# PFKM ATP-dependent 6-phosphofructokinase, muscle type, Oryctolagus cuniculus [P00511]

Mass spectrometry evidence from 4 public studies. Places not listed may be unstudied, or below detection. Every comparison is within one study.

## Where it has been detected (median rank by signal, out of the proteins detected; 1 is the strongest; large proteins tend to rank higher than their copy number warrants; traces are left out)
- heart left ventricle: #88 of 4300 (1 study)
- adipose-derived mesenchymal stem cells: #770 of 1800 (1 study)
- liver (Oryctolagus cuniculus with Rabbit haemorrhagic disease virus): #660 of 1200 (1 study)
- liver: #690 of 1100 (1 study)

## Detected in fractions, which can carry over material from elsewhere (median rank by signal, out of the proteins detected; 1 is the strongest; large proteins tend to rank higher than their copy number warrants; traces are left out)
- brain, extracellular vesicles: #190 of 1600 (1 study)